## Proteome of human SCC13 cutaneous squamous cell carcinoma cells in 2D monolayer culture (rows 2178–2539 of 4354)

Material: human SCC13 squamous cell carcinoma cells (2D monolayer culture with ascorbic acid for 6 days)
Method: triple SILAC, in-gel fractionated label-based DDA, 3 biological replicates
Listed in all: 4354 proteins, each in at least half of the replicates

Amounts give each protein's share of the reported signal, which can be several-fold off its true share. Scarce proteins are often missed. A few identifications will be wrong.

NMD3	32 ppm
TOR1AIP2	32 ppm
PWP2	32 ppm
CUL5	32 ppm
PPWD1	32 ppm
BCAT2	32 ppm
BRCC3	32 ppm
RPUSD2	32 ppm
GCLC	32 ppm
ZNF512B	32 ppm
ARID2	32 ppm
BMS1	32 ppm
NDUFA9	32 ppm
ADAM9	32 ppm
GGCT	32 ppm, seen in 2 of 3
INTS1	32 ppm
FAHD2A/FAHD2B	32 ppm
MAD1L1	32 ppm
NME1	32 ppm, seen in 2 of 3
FBXL18	32 ppm
STXBP2	32 ppm
OSBPL9	32 ppm
FNBP4	32 ppm
SLC16A2	32 ppm
NCOA5	32 ppm
SNX9	31 ppm
KIF1C	31 ppm
FLOT2	31 ppm
IRF3	31 ppm
PRPSAP1	31 ppm
ABRAXAS2	31 ppm
ITPRID2	31 ppm
NOL9	31 ppm
ILKAP	31 ppm
PIH1D1	31 ppm
CDK5	31 ppm
NT5C3A	31 ppm
PIP4K2C	31 ppm
GLB1	31 ppm
PEAK1	31 ppm
MLH1	31 ppm
TPX2	31 ppm
GGPS1	31 ppm
PPL	31 ppm
ATP1B1	31 ppm
DIP2B	31 ppm
NFS1	31 ppm
MRPS9	31 ppm
BABAM1	31 ppm
AP1M2	31 ppm
TRIO	31 ppm
MXRA5	31 ppm
KPNA1	31 ppm
QKI	31 ppm
PDGFRB	31 ppm
ARHGAP17	31 ppm
WDR26	31 ppm
GNS	30 ppm
MRPL24	30 ppm
CCDC9B	30 ppm
CD81	30 ppm
NOP9	30 ppm
ERCC6	30 ppm
SETX	30 ppm
CLASP2	30 ppm
ARHGEF7	30 ppm
PPIL4	30 ppm
PRKAA1	30 ppm
TBRG4	30 ppm
TACSTD2	30 ppm
RABEP2	30 ppm
GRWD1	30 ppm
FRYL	30 ppm
DICER1	30 ppm
IGBP1	30 ppm
AFG2A	30 ppm
ICAM1	30 ppm
MRPL44	30 ppm
PUS1	30 ppm
YY1	30 ppm
KRT3	30 ppm
SPATS2	30 ppm
OSBPL8	30 ppm
BRAT1	30 ppm
WASHC4	30 ppm
SETD3	30 ppm
ACBD6	30 ppm
UTP20	29 ppm
PRR14L	29 ppm
GRB2	29 ppm, seen in 2 of 3
GRHL2	29 ppm
CUX1	29 ppm
NCOR2	29 ppm
GTF2F1	29 ppm
MRTFB	29 ppm
NRBP1	29 ppm
ANKRD28	29 ppm
RPL28	29 ppm
FAM114A1	29 ppm
TLN2	29 ppm
UQCRFS1/UQCRFS1P1	29 ppm, seen in 2 of 3
PTGFRN	29 ppm
IFIH1	29 ppm
OS9	29 ppm
DDI2	29 ppm
GOLIM4	29 ppm
NECAP2	29 ppm
DCAF13	29 ppm
HSD17B11	29 ppm
TUBG1/TUBG2	29 ppm
CD151	29 ppm
PLXNA1	29 ppm
RPL27A	29 ppm, seen in 2 of 3
GOLGA5	29 ppm
SNX18	29 ppm
OXR1	29 ppm
CLASP1	29 ppm
ATG2B	29 ppm
XPO6	29 ppm
DAP3	29 ppm
RIOX2	29 ppm
RAB11FIP5	29 ppm
PRR12	29 ppm, seen in 2 of 3
PPT1	29 ppm
CDK7	29 ppm
EXOSC4	29 ppm
LIMS1	29 ppm
SLC38A10	29 ppm
CBX5	29 ppm, seen in 2 of 3
MARK3	28 ppm
MRPL39	28 ppm
TXNDC9	28 ppm
RAPH1	28 ppm
CCDC93	28 ppm
MAK16	28 ppm
MRPL4	28 ppm
WIZ	28 ppm
HSPA14	28 ppm
HSPBP1	28 ppm
RAP1A	28 ppm, seen in 2 of 3
RPS6KA4	28 ppm
PITPNA	28 ppm
HAUS6	28 ppm
GNE	28 ppm
CTDP1	28 ppm
HPRT1	28 ppm, seen in 2 of 3
DPP4	28 ppm
GPATCH4	28 ppm
CWC15	28 ppm
N4BP1	28 ppm
SEC63	28 ppm
DPYD	28 ppm
FNDC3B	28 ppm
SEC22B	28 ppm
RPS11	28 ppm, seen in 2 of 3
RIOX1	28 ppm
RBM39	28 ppm
CKB	28 ppm
USP28	28 ppm
KIF14	28 ppm
SMARCB1	28 ppm
ATP2C1	28 ppm
RPTOR	28 ppm
TAP2	28 ppm
ROCK1	28 ppm
RIOK1	28 ppm
HACD3	28 ppm
CDC123	27 ppm
EIF5B	27 ppm
C8orf33	27 ppm
TXLNG	27 ppm
SEL1L	27 ppm
LAMB2	27 ppm
STK10	27 ppm
HCCS	27 ppm
ASAP1	27 ppm
PEF1	27 ppm
ZNF428	27 ppm
ELP3	27 ppm
MYG1	27 ppm
HMOX1	27 ppm
SLFN11	27 ppm
THSD4	27 ppm
MINK1	27 ppm
PSMB5	27 ppm
DENND4C	27 ppm
LIMD1	27 ppm
DCUN1D1	27 ppm
ACADSB	27 ppm
NSA2	27 ppm
MIDEAS	27 ppm
WDR62	27 ppm
TNPO2	27 ppm
HGH1	27 ppm
DRAP1	27 ppm
ZC3H7B	27 ppm
INPP5F	27 ppm
WASL	27 ppm
ERLIN1	26 ppm
TRIM32	26 ppm
TCAF1	26 ppm
PDCD10	26 ppm, seen in 2 of 3
STK38	26 ppm
PPP1R2B/PPP1R2	26 ppm
KDM5C	26 ppm
ARHGAP21	26 ppm
UBXN7	26 ppm
REEP5	26 ppm
ZPR1	26 ppm
UTP18	26 ppm
IDH3G	26 ppm
ARMC1	26 ppm
TGOLN2	26 ppm
DCAF6	26 ppm
SLC12A2	26 ppm
SYF2	26 ppm
SLC25A10	26 ppm, seen in 2 of 3
MRPL2	26 ppm
PAIP1	26 ppm
CAP2	26 ppm
MYL9	26 ppm, seen in 2 of 3
ARFGEF2	26 ppm
LRRFIP2	26 ppm
MTHFD2	26 ppm
CEMIP	26 ppm
NUP62	26 ppm
MRPS31	26 ppm
NUDCD3	26 ppm
MLEC	26 ppm
ARID1B	26 ppm
PPID	26 ppm
MBD2	26 ppm
PIK3R1	26 ppm
CTPS2	25 ppm
TRIM26	25 ppm
TBC1D9B	25 ppm
RAB6A	25 ppm, seen in 2 of 3
SCAMP1	25 ppm
TAF4	25 ppm
EVPL	25 ppm
VTI1B	25 ppm
AEBP1	25 ppm
ZNF622	25 ppm
HIBCH	25 ppm
AGFG1	25 ppm
NAPG	25 ppm
TRAFD1	25 ppm
GBA1	25 ppm
TGFBR3	25 ppm, seen in 2 of 3
HIF1AN	25 ppm, seen in 2 of 3
IVD	25 ppm
UBE2R2	25 ppm
CNOT11	25 ppm
ZNF318	25 ppm
CDK9	25 ppm
RBM42	25 ppm
ELOVL1	25 ppm
STAMBP	25 ppm
ZMYM2	25 ppm
GSK3A	25 ppm
TCF25	25 ppm
SH3GLB2	25 ppm
USP48	25 ppm
MRPL3	25 ppm
HEXA	25 ppm
TMX2	24 ppm
NUCB2	24 ppm
STAM	24 ppm
BDH2	24 ppm, seen in 2 of 3
ZNF687	24 ppm
PYCR1	24 ppm
ALDH1B1	24 ppm
MRPS5	24 ppm
NHSL3	24 ppm
ZFYVE16	24 ppm
APLP2	24 ppm
GPC1	24 ppm
EEFSEC	24 ppm
NUP43	24 ppm
SSH3	24 ppm
PHIP	24 ppm
DVL2	24 ppm
PPP4R2	24 ppm
CC2D1B	24 ppm
ATAD1	24 ppm
TM9SF4	24 ppm
UTP15	24 ppm
AGO2	24 ppm
RAC1/RAC3	24 ppm
MFAP1	24 ppm
AATF	24 ppm
MOB4	24 ppm
MICAL1	24 ppm
DSTN	23 ppm
NT5C2	23 ppm
MED1	23 ppm
TP63	23 ppm
PLPBP	23 ppm
MRM3	23 ppm
BAX	23 ppm
GTF3C4	23 ppm
WASF2	23 ppm
KIAA1217	23 ppm
PI4KA	23 ppm
RDH13	23 ppm
CD47	23 ppm
CPVL	23 ppm
RPS25	23 ppm
UBE2O	23 ppm
BCL2L13	23 ppm
PRKCI	23 ppm
NCK1	23 ppm
CDC20	23 ppm
PTBP3	23 ppm
MCM3AP	23 ppm
DARS2	23 ppm
SRGAP2	23 ppm
CDK5RAP3	23 ppm
PGRMC1	23 ppm, seen in 2 of 3
RNF214	23 ppm
RING1	23 ppm
UBXN4	23 ppm
STT3B	23 ppm
PHLPP1	23 ppm
DERA	23 ppm, seen in 2 of 3
APPL2	23 ppm
TRIP4	23 ppm
IRF2BPL	22 ppm
FECH	22 ppm
NCBP3	22 ppm
EXOC6B	22 ppm
EXOC5	22 ppm
CD9	22 ppm
OAS2	22 ppm
UBR7	22 ppm
PPFIA1	22 ppm
SURF4	22 ppm
CDC27	22 ppm
EXOC3	22 ppm
POLD3	22 ppm
HMCES	22 ppm
NACC1	22 ppm
ATG7	22 ppm
CNOT9	22 ppm
LGALS8	22 ppm
PPP1R8	22 ppm, seen in 2 of 3
TPM1	22 ppm
PLD3	22 ppm
USP16	22 ppm
KIF1B	22 ppm
OTUD6B	22 ppm
SH3PXD2A	22 ppm
NMRAL1	22 ppm, seen in 2 of 3
STK26	22 ppm
CCDC25	22 ppm, seen in 2 of 3
TBCC	22 ppm
UBE2T	22 ppm, seen in 2 of 3
FYCO1	22 ppm
TBK1	22 ppm
NDUFB10	22 ppm, seen in 2 of 3
LTBP2	22 ppm
CDCA2	22 ppm